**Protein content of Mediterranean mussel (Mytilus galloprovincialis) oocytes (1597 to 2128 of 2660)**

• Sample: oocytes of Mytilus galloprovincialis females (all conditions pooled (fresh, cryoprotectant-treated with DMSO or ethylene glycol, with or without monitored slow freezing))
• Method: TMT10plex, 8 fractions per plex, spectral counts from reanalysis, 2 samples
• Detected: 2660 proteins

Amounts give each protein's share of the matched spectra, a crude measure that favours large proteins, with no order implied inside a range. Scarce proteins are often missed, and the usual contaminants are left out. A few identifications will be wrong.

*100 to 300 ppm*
gene	description
A0A126Q9B4	Protein arginine N-methyltransferase
A0A140H124	MG_TARBP2
A0A8B6DW82	ATP-binding cassette, subfamily D (ALD), member 4
AM593_01024	Mitochondrial 1-like glutamate carrier
H2A.X	Histone H2A
MGAL_10B000545	Uncharacterized protein
MGAL_10B001027	GPI ethanolamine phosphate transferase 3, catalytic subunit
MGAL_10B001282	Uncharacterized protein
MGAL_10B001823	Intraflagellar transport protein 80
MGAL_10B001837	Usherin
MGAL_10B002493	Dynein heavy chain, axonemal
MGAL_10B003297	Uncharacterized protein
MGAL_10B003390	Cullin 4
MGAL_10B007973	phosphoribosylformylglycinamidine cyclo-ligase
MGAL_10B008203	glutaminyl-peptide cyclotransferase
MGAL_10B008432	Endoplasmic reticulum junction formation protein lunapark
MGAL_10B008449	Uncharacterized protein
MGAL_10B008810	Latrophilin 3
MGAL_10B009943	malate synthase
MGAL_10B010033	S-formylglutathione hydrolase
MGAL_10B010105	NADAR domain-containing protein
MGAL_10B012467	Major vault protein
MGAL_10B013693	COP9 signalosome complex subunit 6
MGAL_10B013860	Aquaporin-4
MGAL_10B014888	Importin-5
MGAL_10B015914	p24 family protein gamma-2
MGAL_10B016292	EF-hand domain-containing protein
MGAL_10B016924	Peroxisomal biogenesis factor 3
MGAL_10B017030	Endonuclease/exonuclease/phosphatase domain-containing protein
MGAL_10B018082	DnaJ homolog subfamily C member 11
MGAL_10B018140	Thymidylate kinase
MGAL_10B018483	Cadherin domain-containing protein
MGAL_10B018648	DNA mismatch repair protein MSH6
MGAL_10B018936	Splicing factor U2AF 35 kDa subunit
MGAL_10B019241	Uncharacterized protein
MGAL_10B020024	Myeloperoxidase
MGAL_10B020067	Synaptogyrin
MGAL_10B020971	RRM domain-containing protein
MGAL_10B021049	Dynein heavy chain, axonemal
MGAL_10B021185	glutamine--fructose-6-phosphate transaminase (isomerizing)
MGAL_10B021571	Histidine triad (HIT) family protein
MGAL_10B021916	6-phosphogluconate dehydrogenase, decarboxylating
MGAL_10B022325	Fatty acid amide hydrolase
MGAL_10B022528	Alpha-1,3/1,6-mannosyltransferase ALG2
MGAL_10B022926	E3 ubiquitin-protein ligase UBR4
MGAL_10B024799	L-dopachrome isomerase
MGAL_10B026551	Eukaryotic translation initiation factor 4E transporter
MGAL_10B027207	Sidoreflexin
MGAL_10B028181	ADP-ribosylation factor-like protein 1
MGAL_10B028315	Chitin-binding type-4 domain-containing protein
MGAL_10B029825	EGF domain-specific O-linked N-acetylglucosamine transferase
MGAL_10B031133	Uncharacterized protein
MGAL_10B031346	Translation initiation factor eIF2B subunit delta
MGAL_10B031588	Succinate dehydrogenase assembly factor 2, mitochondrial
MGAL_10B032439	Peptidase M16 C-terminal domain-containing protein
MGAL_10B035615	Acidic leucine-rich nuclear phosphoprotein 32 family member A/C/D
MGAL_10B035905	Sorting nexin-3
MGAL_10B036586	Ubiquitin-conjugating enzyme E2 N
MGAL_10B037516	RRM domain-containing protein
MGAL_10B037763	Uncharacterized protein
MGAL_10B037831	Protein sidekick
MGAL_10B038026	DNA-dependent protein kinase catalytic subunit
MGAL_10B038393	Beta-galactosidase
MGAL_10B039509	Small subunit ribosomal protein S9
MGAL_10B042695	Calponin-homology (CH) domain-containing protein
MGAL_10B043322	Disintegrin and metalloproteinase domain-containing protein 17
MGAL_10B043478	non-specific serine/threonine protein kinase
MGAL_10B043536	pyridoxal 5'-phosphate synthase
MGAL_10B043638	G protein-coupled receptor kinase
MGAL_10B043839	small monomeric GTPase
MGAL_10B044222	Chitinase domain-containing protein 1
MGAL_10B044360	Urease
MGAL_10B044968	Septin
MGAL_10B045626	Radixin
MGAL_10B045880	Histone H2A
MGAL_10B046117	Ig-like domain-containing protein
MGAL_10B047402	Acyclic terpene utilisation N-terminal domain-containing protein
MGAL_10B047496	Actin-related protein 2/3 complex subunit 4
MGAL_10B047751	Chitin-binding type-2 domain-containing protein
MGAL_10B048341	Adenylyl cyclase-associated protein
MGAL_10B049048	Arp2/3 complex 34 kDa subunit
MGAL_10B049730	Elongin-C
MGAL_10B049813	Eukaryotic translation elongation factor 1 epsilon-1
MGAL_10B050146	Polyadenylate-binding protein
MGAL_10B050284	Galectin
MGAL_10B051243	Thioredoxin domain-containing protein
MGAL_10B054608	Cation-transporting ATPase 13A1
MGAL_10B054611	peptidylprolyl isomerase
MGAL_10B055142	Peroxisomal 2,4-dienoyl-CoA reductase [(3E)-enoyl-CoA-producing]
MGAL_10B055162	V-type proton ATPase subunit F
MGAL_10B058486	Large ribosomal subunit protein uL4m
MGAL_10B058852	t-SNARE coiled-coil homology domain-containing protein
MGAL_10B059161	Uncharacterized protein
MGAL_10B062529	RRM domain-containing protein
MGAL_10B062702	Uncharacterized protein
MGAL_10B063018	GDP-Man:Man(3)GlcNAc(2)-PP-Dol alpha-1,2-mannosyltransferase
MGAL_10B063052	Dynein heavy chain, axonemal
MGAL_10B064059	RNA-binding protein 25
MGAL_10B065173	Iron-sulfur cluster assembly 2 homolog, mitochondrial
MGAL_10B065246	C-factor
MGAL_10B065976	Phenylalanine--tRNA ligase, mitochondrial
MGAL_10B067331	Toll-interacting protein
MGAL_10B068114	SWI/SNF-related matrix-associated actin-dependent regulator of chromatin subfamily A member 5
MGAL_10B070038	Thioredoxin-like protein 1
MGAL_10B070135	GH18 domain-containing protein
MGAL_10B070252	NADH dehydrogenase (Ubiquinone) flavoprotein 2
MGAL_10B073254	Protein PET117 homolog, mitochondrial
MGAL_10B073795	Renin receptor
MGAL_10B073907	Sulfhydryl light chain
MGAL_10B074415	Transketolase-like pyrimidine-binding domain-containing protein
MGAL_10B074760	Large subunit ribosomal protein L38
MGAL_10B075003	GDP-fucose protein O-fucosyltransferase 1
MGAL_10B077794	Phosphatidylinositol glycan, class T
MGAL_10B078938	Carboxypeptidase Q
MGAL_10B079477	Presequence protease mitochondrial-type C-terminal domain-containing protein
MGAL_10B079563	ATP-binding cassette, sub-family E, member 1
MGAL_10B079972	Mitochondrial Rho GTPase 2
MGAL_10B080476	Tetraspanin
MGAL_10B081194	Solute carrier family 39 (Zinc transporter), member 7
MGAL_10B081828	thioredoxin-disulfide reductase (NADPH)
MGAL_10B082188	Tim44-like domain-containing protein
MGAL_10B082804	ABC transporter domain-containing protein
MGAL_10B083059	CDP-diacylglycerol--inositol 3-phosphatidyltransferase
MGAL_10B084546	Prostaglandin-H2 D-isomerase / glutathione transferase
MGAL_10B085391	Transmembrane protein 70, mitochondrial
MGAL_10B088496	Solute carrier family 25 (Mitochondrial ornithine transporter) member 2/15
MGAL_10B089122	Uncharacterized protein
MGAL_10B089677	Dehydrogenase/reductase SDR family member 4
MGAL_10B089813	Nuclear pore complex protein Nup85
MGAL_10B091535	Translation initiation factor 5B
MGAL_10B092230B	ER membrane protein complex subunit 7 beta-sandwich domain-containing protein
MGAL_10B092231B	Regulator of microtubule dynamics protein
MGAL_10B092380A	aldehyde dehydrogenase (NAD(+))
MGAL_10B092388A	NUP160 middle TPR domain-containing protein
MGAL_10B094151	SWI/SNF-related matrix-associated actin-dependent regulator of chromatin subfamily A member 2/4
MGAL_10B094417	Histidine triad (HIT) family protein
ND1	NADH-ubiquinone oxidoreductase chain 1
P4HB	Protein disulfide-isomerase

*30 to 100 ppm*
gene_name	description
AM593_01520	MICOS complex subunit MIC13
AM593_02859	cystathionine gamma-lyase
AM593_04097	Protein sleepless
AM593_06666	Protocadherin 4 fat
AM593_07435	LITAF domain-containing protein
ATP6	ATP synthase subunit a
G5D8W3	fructose-bisphosphate aldolase
MGAL_10B000197	protein-tyrosine-phosphatase
MGAL_10B000335	Guanylate kinase
MGAL_10B000376	Intraflagellar transport protein 172
MGAL_10B000460	Exportin-1
MGAL_10B000934	Hexosyltransferase
MGAL_10B001005	Uncharacterized protein
MGAL_10B001023	Uncharacterized protein
MGAL_10B001309	Far upstream element-binding protein
MGAL_10B001412	Arp2/3 complex 41 kDa subunit
MGAL_10B001516	COP9 signalosome complex subunit 4
MGAL_10B001695	Myeloid leukemia factor 1
MGAL_10B001721	Large ribosomal subunit protein uL14m
MGAL_10B002033	Translation initiation factor eIF2B subunit epsilon
MGAL_10B002333	Cancer susceptibility candidate protein 1
MGAL_10B002347	Exosome RNA helicase MTR4
MGAL_10B002629	THO complex subunit 1
MGAL_10B002693	Tetraspanin
MGAL_10B002713	Palmitoyltransferase
MGAL_10B002753	Signal recognition particle 14 kDa protein
MGAL_10B003110	Contactin associated protein-like 2
MGAL_10B003371	cAMP-regulated phosphoprotein 19
MGAL_10B004115	Glycine dehydrogenase
MGAL_10B004158	Transcription and mRNA export factor ENY2
MGAL_10B004225	Apoptosis inhibitor 5
MGAL_10B004419	histidine--tRNA ligase
MGAL_10B004652	V-type H+-transporting ATPase subunit D
MGAL_10B004825	DNA-(apurinic or apyrimidinic site) endonuclease
MGAL_10B005240	Dystonin
MGAL_10B005565	Protein RER1
MGAL_10B005673	Solute carrier family 25 (Mitochondrial uncoupling protein), member 27
MGAL_10B005745	Galactokinase
MGAL_10B005773	cAMP-dependent protein kinase regulator
MGAL_10B005921	Uncharacterized protein
MGAL_10B005941	Putative transcription factor
MGAL_10B007327	Eukaryotic translation initiation factor 4 gamma 2
MGAL_10B007397	P-type Ca(2+) transporter
MGAL_10B007566	Uncharacterized protein
MGAL_10B007580	Intraflagellar transport protein 81
MGAL_10B007763	DNA-directed DNA polymerase
MGAL_10B007931	Exportin-7
MGAL_10B007966	Uncharacterized protein
MGAL_10B007998	Mitochondrial ribonuclease P protein 3
MGAL_10B008086	Small ribosomal subunit protein bS16m
MGAL_10B008149	S-methyl-5'-thioadenosine phosphorylase
MGAL_10B008251	Cathepsin O
MGAL_10B008261	U6 snRNA-associated Sm-like protein LSm6
MGAL_10B008466	Glutamyl-tRNA(Gln) amidotransferase subunit B, mitochondrial
MGAL_10B009096	GDP-fucose protein O-fucosyltransferase 1
MGAL_10B009462	E3 ubiquitin-protein ligase MARCH2
MGAL_10B009763	Condensin complex subunit 1
MGAL_10B009913	Arfaptin
MGAL_10B009927	cAMP-dependent protein kinase
MGAL_10B009958	Uncharacterized protein
MGAL_10B010140	Beta-mannosidase
MGAL_10B010290	Phosphonoacetaldehyde hydrolase
MGAL_10B010510	Uncharacterized protein
MGAL_10B010777	Bleomycin hydrolase
MGAL_10B011265	polyribonucleotide nucleotidyltransferase
MGAL_10B011698	Transmembrane 9 superfamily member
MGAL_10B012203	Phenylalanyl-tRNA synthetase beta chain
MGAL_10B013431	GOST seven transmembrane domain-containing protein
MGAL_10B013438	Interleukin enhancer-binding factor 2
MGAL_10B013485	Uncharacterized protein
MGAL_10B013732	Arachidonate 5-lipoxygenase
MGAL_10B013821	Large ribosomal subunit protein bL32m
MGAL_10B013999	Signal recognition particle subunit SRP72
MGAL_10B014314	Neuroblastoma-amplified sequence
MGAL_10B014546	Cytochrome P450
MGAL_10B014845	NADP-dependent oxidoreductase domain-containing protein
MGAL_10B015072	Malonyl-CoA decarboxylase
MGAL_10B015288	All-trans-retinol 13,14-reductase
MGAL_10B015302	TRAF3-interacting protein 1
MGAL_10B015307	PH domain-containing protein
MGAL_10B015320	Optic atrophy protein 1
MGAL_10B015929	Peflin
MGAL_10B016026	Phosphoribosylaminoimidazolecarboxamide formyltransferase / IMP cyclohydrolase
MGAL_10B016184	dihydrofolate reductase
MGAL_10B016340	Cilia- and flagella-associated protein 36
MGAL_10B016352	RING-type E3 ubiquitin transferase
MGAL_10B017092	Uncharacterized protein
MGAL_10B017444	BolA protein
MGAL_10B017501	Ig-like domain-containing protein
MGAL_10B017719	Neural-cadherin
MGAL_10B017931	Phosphatidylinositol transfer protein N-terminal domain-containing protein
MGAL_10B018861	Lysophospholipid acyltransferase 7
MGAL_10B018918	Small ribosomal subunit protein mS25
MGAL_10B018931	inositol-polyphosphate 5-phosphatase
MGAL_10B019146	Small subunit ribosomal protein S21
MGAL_10B019236	DNA-directed DNA polymerase
MGAL_10B019338	Acylglycerol kinase, mitochondrial
MGAL_10B019554	Heme-binding protein 2
MGAL_10B019749	Heterogeneous nuclear ribonucleoprotein U-like protein 1
MGAL_10B019760	Sorting nexin-2
MGAL_10B019833	Citronellyl-CoA dehydrogenase
MGAL_10B021270	Splicing factor, arginine/serine-rich 7
MGAL_10B021321	TTF-type domain-containing protein
MGAL_10B021340	Peptidyl-prolyl cis-trans isomerase
MGAL_10B021348	Alpha-galactosidase
MGAL_10B021862	Origin recognition complex subunit 1
MGAL_10B021994	Phosphatidylinositol-binding clathrin assembly protein
MGAL_10B022677	H/ACA ribonucleoprotein complex subunit
MGAL_10B022747	Uncharacterized protein
MGAL_10B022812	Solute carrier family 23 (Nucleobase transporter), member 1/2
MGAL_10B022940	Catalase
MGAL_10B022963	Lipid droplet-regulating VLDL assembly factor AUP1
MGAL_10B023065	Transmembrane protein 237
MGAL_10B023544	Uncharacterized protein
MGAL_10B023766	Intraflagellar transport protein 172
MGAL_10B023872	Glycerol-3-phosphate O-acyltransferase 1/2
MGAL_10B023988	glycylpeptide N-tetradecanoyltransferase
MGAL_10B024354	Ribosome-recycling factor, mitochondrial
MGAL_10B024385	Sarcosine oxidase / L-pipecolate oxidase
MGAL_10B024572	Transmembrane protein 33
MGAL_10B024718	Hexosyltransferase
MGAL_10B024861	Band 7 domain-containing protein
MGAL_10B025430	CUB domain-containing protein
MGAL_10B025503	Cytokine receptor domeless
MGAL_10B025693	Intraflagellar transport protein 88 homolog
MGAL_10B025772	Palmitoyltransferase
MGAL_10B026190	Nucleoside diphosphate kinase homolog 5
MGAL_10B026261	Chloride channel protein
MGAL_10B026628	Membrane protein BRI3
MGAL_10B026675	Nuclear pore complex protein Nup210
MGAL_10B026920	Peroxisomal membrane protein PEX14
MGAL_10B027492	Interferon-related developmental regulator 1
MGAL_10B027677	Kinesin-like protein
MGAL_10B027729	Protein daughter of sevenless
MGAL_10B028012	Splicing factor, arginine/serine-rich 2
MGAL_10B028162	Structural maintenance of chromosomes protein
MGAL_10B028229	Uncharacterized protein
MGAL_10B028250	EF-hand domain-containing protein
MGAL_10B028338	C1q domain-containing protein
MGAL_10B028413	Xenotropic and polytropic retrovirus receptor 1
MGAL_10B028418	TPM domain-containing protein
MGAL_10B029301	Uncharacterized protein
MGAL_10B029378	Ubiquitin carboxyl-terminal hydrolase 9/24
MGAL_10B029447	Peroxiredoxin-5, mitochondrial
MGAL_10B030257	Phosphoglycerate kinase
MGAL_10B030287	Prolyl-tRNA synthetase
MGAL_10B030524	Vacuolar protein sorting-associated protein 45
MGAL_10B030571	Metallo-beta-lactamase domain-containing protein
MGAL_10B030696	p24 family protein gamma-3
MGAL_10B030930	peptidylprolyl isomerase
MGAL_10B031593	DUF7802 domain-containing protein
MGAL_10B032005	Nuclear pore complex protein Nup93
MGAL_10B032151	C1q domain-containing protein
MGAL_10B032182	Uncharacterized protein
MGAL_10B032582	Carboxypeptidase D
MGAL_10B032692	[acyl-carrier-protein] S-malonyltransferase
MGAL_10B032936	ER membrane protein complex subunit 10
MGAL_10B033044	adenylate cyclase
MGAL_10B033430	protein-synthesizing GTPase
MGAL_10B033588	Dynein light intermediate chain
MGAL_10B033803	N-acylethanolamine-hydrolyzing acid amidase
MGAL_10B033904	ubiquitinyl hydrolase 1
MGAL_10B034572	Uncharacterized protein
MGAL_10B034952	ELMO domain-containing protein
MGAL_10B035059	CCR4-NOT transcription complex subunit 1
MGAL_10B035211	2Fe-2S ferredoxin-type domain-containing protein
MGAL_10B035806	Synaptotagmin-7
MGAL_10B036067	DNA polymerase epsilon catalytic subunit
MGAL_10B036714	glutamate--tRNA ligase
MGAL_10B036799	Small VCP/p97-interacting protein
MGAL_10B037976	PUA domain protein
MGAL_10B038660	Transmembrane protein 272-like
MGAL_10B038689	non-specific serine/threonine protein kinase
MGAL_10B038713	Prostaglandin-H2 D-isomerase / glutathione transferase
MGAL_10B038785	Coiled-coil and C2 domain-containing protein 2A
MGAL_10B038950	Uncharacterized protein
MGAL_10B039164	TNFR-Cys domain-containing protein
MGAL_10B039257	ADP-ribosylation factor 6
MGAL_10B039461	Collagen, type XVIII, alpha
MGAL_10B039573	Integrin alpha third immunoglobulin-like domain-containing protein
MGAL_10B040037	Polycystin 2
MGAL_10B041176	Serine-threonine/tyrosine-protein kinase catalytic domain-containing protein
MGAL_10B041428	vesicle-fusing ATPase
MGAL_10B041463	Probable arginine--tRNA ligase, mitochondrial
MGAL_10B041499	B9 domain-containing protein 1
MGAL_10B041750	Small integral membrane protein 20
MGAL_10B041774	ATP-binding cassette sub-family B member 10, mitochondrial
MGAL_10B042875	Glutathione S-transferase
MGAL_10B043326	Phosphatidylinositol-4,5-bisphosphate 4-phosphatase
MGAL_10B043474	RNA-binding protein Musashi
MGAL_10B043489	WAPL domain-containing protein
MGAL_10B043783	Hexose-6-phosphate dehydrogenase
MGAL_10B044083	TMEM248/TMEM219 domain-containing protein
MGAL_10B044176	Ras-related protein Rab-21
MGAL_10B044508	Protein dpy-30 homolog
MGAL_10B044550	Transmembrane protein 53
MGAL_10B044758	Acyl-CoA dehydrogenase/oxidase N-terminal domain-containing protein
MGAL_10B044806	Peptidyl-prolyl cis-trans isomerase
MGAL_10B045109	B9 domain-containing protein 2
MGAL_10B045372	Splicing factor, arginine/serine-rich 7
MGAL_10B045673	EGF-like domain-containing protein
MGAL_10B045738	NADH dehydrogenase [ubiquinone] 1 alpha subcomplex subunit 7
MGAL_10B045912	Membrane magnesium transporter
MGAL_10B046055	Selenide, water dikinase
MGAL_10B046243	UBX domain-containing protein
MGAL_10B046529	Peroxin-19
MGAL_10B046676	RNA helicase
MGAL_10B046740	Annexin
MGAL_10B046929	Large ribosomal subunit protein mL49
MGAL_10B047046	Serine/threonine-protein kinase 31
MGAL_10B047211	Aspartyl-tRNA synthetase
MGAL_10B047260	Uncharacterized protein
MGAL_10B047418	Replication factor A1
MGAL_10B047724	Splicing factor 3B subunit 2
MGAL_10B047840	Eukaryotic peptide chain release factor subunit 1
MGAL_10B047983	Ferritin
MGAL_10B048552	RRM domain-containing protein
MGAL_10B048680	Beta-1,4-galactosyltransferase
MGAL_10B048818	Prolactin regulatory element-binding protein
MGAL_10B048870	Dynein axonemal intermediate chain 4
MGAL_10B048942	Sorting nexin-17
MGAL_10B049023	Niemann-Pick C2 protein
MGAL_10B049276	Uncharacterized protein
MGAL_10B049361	Sorting nexin
MGAL_10B049483	Alpha-N-acetylglucosaminidase
MGAL_10B049667	Vesicle-associated membrane protein 3
MGAL_10B050106	Golgi phosphoprotein 3
MGAL_10B050194	Uncharacterized protein
MGAL_10B050258	Cleavage stimulation factor 50 kDa subunit
MGAL_10B050329	Peptidase S9 prolyl oligopeptidase catalytic domain-containing protein
MGAL_10B050757	Coronin-1B/1C/6
MGAL_10B051047	COP9 signalosome complex subunit 7
MGAL_10B051296	ATP synthase mitochondrial F1 complex assembly factor 1
MGAL_10B051339	WSC domain-containing protein
MGAL_10B051408	Erythrocyte band 7 integral membrane protein
MGAL_10B051439	Cilia- and flagella-associated protein 58 central coiled coil domain-containing protein
MGAL_10B051633	Large subunit ribosomal protein L55
MGAL_10B051682	Mitochondrial pyruvate carrier
MGAL_10B051708	Importin subunit alpha
MGAL_10B051770	F-actin-capping protein subunit beta
MGAL_10B051853	Transmembrane protein 106B
MGAL_10B052078	Small subunit ribosomal protein S24
MGAL_10B052569	Glucose-6-phosphate 1-dehydrogenase
MGAL_10B052644	Hepatocyte growth factor-regulated tyrosine kinase substrate
MGAL_10B052726	GPI inositol-deacylase transmembrane domain-containing protein
MGAL_10B052880	Ras-related protein Rab
MGAL_10B053069	small monomeric GTPase
MGAL_10B053486	Steroid 5-alpha reductase C-terminal domain-containing protein
MGAL_10B053858	Chromobox protein 1
MGAL_10B054425	Apolipoprotein D
MGAL_10B054828	Small nuclear ribonucleoprotein Sm D1
MGAL_10B054977	BRO1 domain-containing protein
MGAL_10B055073	ASPIC/UnbV domain-containing protein
MGAL_10B055079	Large ribosomal subunit protein uL30m
MGAL_10B055241	NADH dehydrogenase [ubiquinone] 1 alpha subcomplex assembly factor 3
MGAL_10B055244	VHS domain-containing protein
MGAL_10B055538	Protein-serine/threonine kinase
MGAL_10B055577	Complex 1 LYR protein domain-containing protein
MGAL_10B056313	Radial spoke head protein 4A
MGAL_10B056366	Coiled-coil domain-containing protein 72 homolog
MGAL_10B056556	L-2-hydroxyglutarate dehydrogenase, mitochondrial
MGAL_10B056866	Methylthioribulose-1-phosphate dehydratase
MGAL_10B056927	Major facilitator superfamily (MFS) profile domain-containing protein
MGAL_10B057139	WD repeat-containing protein 63
MGAL_10B058319	NIPSNAP domain-containing protein
MGAL_10B058512	Cytochrome c oxidase assembly protein COX11, mitochondrial
MGAL_10B058730	15-hydroxyprostaglandin dehydrogenase
MGAL_10B058989	Vinculin
MGAL_10B059313	OTU domain-containing protein
MGAL_10B059342	Major facilitator superfamily domain-containing protein 5
MGAL_10B059647	Glutathione S-transferase 3, mitochondrial
MGAL_10B059712	Transporter
MGAL_10B059871	Prefoldin subunit 1
MGAL_10B059982	Beta-glucosidase
MGAL_10B060364	PH domain-containing protein
MGAL_10B060641	Nucleoside diphosphate-linked moiety X motif 6
MGAL_10B061151	Pre-mRNA-processing factor 19
MGAL_10B061204	Tubulin beta chain
MGAL_10B061948	Solute carrier family 25 (Mitochondrial dicarboxylate transporter), member 10
MGAL_10B062819	Large ribosomal subunit protein bL36m
MGAL_10B063165	ER lumen protein-retaining receptor
MGAL_10B063852	Large ribosomal subunit protein uL22m
MGAL_10B063895	Uncharacterized protein
MGAL_10B064152	NADPH-dependent FMN reductase-like domain-containing protein
MGAL_10B064160	Enhancer of mRNA-decapping protein 4
MGAL_10B064161	EGF-like domain-containing protein
MGAL_10B065050	Tectonic-2
MGAL_10B065309	Growth hormone-inducible transmembrane protein
MGAL_10B065794	Coiled-coil-helix-coiled-coil-helix domain-containing protein 7
MGAL_10B065949	Small glutamine-rich tetratricopeptide repeat-containing protein alpha
MGAL_10B066030	Intraflagellar transport protein 74
MGAL_10B066050	Cystathionine beta-synthase
MGAL_10B066275	THO complex subunit 5
MGAL_10B066282	Limbic system-associated membrane protein
MGAL_10B066362	Methyltransferase FkbM domain-containing protein
MGAL_10B066511	Ubiquitin-conjugating enzyme E2 variant
MGAL_10B066681	Uncharacterized protein
MGAL_10B066915	Uncharacterized protein
MGAL_10B066938	Short-chain dehydrogenase/reductase 3
MGAL_10B067063	Glycogen synthase kinase 3 beta
MGAL_10B067324	Influenza virus NS1A-binding protein
MGAL_10B067620	THO complex subunit 2
MGAL_10B067626	Bone morphogenetic protein 7
MGAL_10B068275	Guanine nucleotide-binding protein subunit alpha-12
MGAL_10B068451	Tyrosine--tRNA ligase
MGAL_10B068916	non-specific serine/threonine protein kinase
MGAL_10B069198	Sulfhydryl light chain
MGAL_10B069252	Hflx-type G domain-containing protein
MGAL_10B069296	Growth factor receptor-binding protein 2
MGAL_10B069626	Actin-like protein 6B
MGAL_10B069822	Nucleoporin p58/p45
MGAL_10B069930	Flap endonuclease 1
MGAL_10B070349	Gamma-soluble NSF attachment protein
MGAL_10B070624	Carboxymuconolactone decarboxylase-like domain-containing protein
MGAL_10B070940	Nucleolysin TIA-1/TIAR
MGAL_10B071031	UTP--glucose-1-phosphate uridylyltransferase
MGAL_10B071797	Acyl carrier protein
MGAL_10B072161	Developmentally-regulated GTP-binding protein 1
MGAL_10B072711	Mitochondrial import receptor subunit TOM20
MGAL_10B072936	Transcription elongation factor SPT6
MGAL_10B073263	Uncharacterized protein
MGAL_10B073599	COP9 signalosome complex subunit 1
MGAL_10B073627	Enoyl-CoA hydratase domain-containing protein 3, mitochondrial
MGAL_10B073910	Microsomal glutathione S-transferase 1
MGAL_10B074238	Retinol dehydrogenase 12
MGAL_10B074294	Protein crumbs
MGAL_10B074931	DnaJ homolog subfamily B member 12
MGAL_10B075571	DNA polymerase subunit gamma-1
MGAL_10B075704	Thioredoxin
MGAL_10B076105	Beta-taxilin
MGAL_10B076172	ubiquitinyl hydrolase 1
MGAL_10B076412	Ribose-phosphate pyrophosphokinase N-terminal domain-containing protein
MGAL_10B076836	Endoplasmic reticulum-Golgi intermediate compartment protein 3
MGAL_10B077170	DnaJ homolog subfamily B member 5
MGAL_10B077228	UPAR/Ly6 domain-containing protein qvr
MGAL_10B077304	High mobility group protein B1
MGAL_10B077452	Fasciclin 1
MGAL_10B077590	SHSP domain-containing protein
MGAL_10B077996	Dipeptidyl-peptidase II
MGAL_10B078216	SGNH hydrolase-type esterase domain-containing protein
MGAL_10B078299	5-demethoxyubiquinone hydroxylase, mitochondrial
MGAL_10B078725	Solute carrier family 35 (GDP-fucose transporter), member C1
MGAL_10B078904	Thioredoxin domain-containing protein
MGAL_10B078914	Probable D-lactate dehydrogenase, mitochondrial
MGAL_10B079469	Uncharacterized protein
MGAL_10B079470	THO complex subunit 7
MGAL_10B079874	Calcium signal-modulating cyclophilin ligand
MGAL_10B080082	Glycosyltransferase 8 domain-containing protein
MGAL_10B080381	E2 ubiquitin-conjugating enzyme
MGAL_10B080393	Nuclear pore complex protein Nup43
MGAL_10B080518	General vesicular transport factor p115
MGAL_10B080568	Arginine-hydroxylase NDUFAF5, mitochondrial
MGAL_10B081071	Meckel syndrome type 1 protein
MGAL_10B081084	Apoptotic chromatin condensation inducer in the nucleus
MGAL_10B081122	ATP synthase, H+ transporting, mitochondrial F0 complex, subunit s
MGAL_10B081384	Cytoplasmic phosphatidylinositol transfer protein 1
MGAL_10B081692	Trafficking protein particle complex subunit
MGAL_10B081789	peptidylprolyl isomerase
MGAL_10B081831	Lysosomal alpha-glucosidase
MGAL_10B082064	acid phosphatase
MGAL_10B082488	2Fe-2S ferredoxin-type domain-containing protein
MGAL_10B082588	Cytochrome-b5 reductase
MGAL_10B082615	Attractin/MKLN-like beta-propeller domain-containing protein
MGAL_10B083017	40S ribosomal protein S8
MGAL_10B083154	alpha-1,2-Mannosidase
MGAL_10B083825	Uncharacterized protein
MGAL_10B084304	DNA polymerase gamma 2
MGAL_10B085061	Small subunit ribosomal protein S30e
MGAL_10B085277	Arachidonate 5-lipoxygenase
MGAL_10B085321	DNA mismatch repair protein MSH2
MGAL_10B086551	VWFD domain-containing protein
MGAL_10B087231	Uncharacterized protein
MGAL_10B087478	Mitochondrial import inner membrane translocase subunit
MGAL_10B087539	Spermatogenesis-associated protein 20-like TRX domain-containing protein
MGAL_10B087907	Nucleoporin NUP188
MGAL_10B088505	Ankyrin repeat domain-containing protein 40
MGAL_10B088625	CUB domain-containing protein
MGAL_10B089095	Calcyclin-binding protein
MGAL_10B089239	MYND-type domain-containing protein
MGAL_10B089751	Translation initiation factor 6
MGAL_10B090223	Three-Cys-motif partner protein TcmP
MGAL_10B090382	Transmembrane 9 superfamily member
MGAL_10B090656	protein-tyrosine-phosphatase
MGAL_10B090695	DNA-directed RNA polymerase subunit beta
MGAL_10B091636	SAP domain-containing protein
MGAL_10B091688	SH3 domain-containing protein
MGAL_10B091699	Solute carrier family 29 (Equilibrative nucleoside transporter), member 1/2/3
MGAL_10B092259B	Methionine--tRNA ligase, cytoplasmic
MGAL_10B092287	Choline dehydrogenase
MGAL_10B092677	c-Myc-binding protein
MGAL_10B092953	Large ribosomal subunit protein bL17m
MGAL_10B093461	Paired amphipathic helix protein Sin3a
MGAL_10B093503	Groucho/TLE N-terminal Q-rich domain-containing protein
MGAL_10B094088	Lysine-specific histone demethylase 1A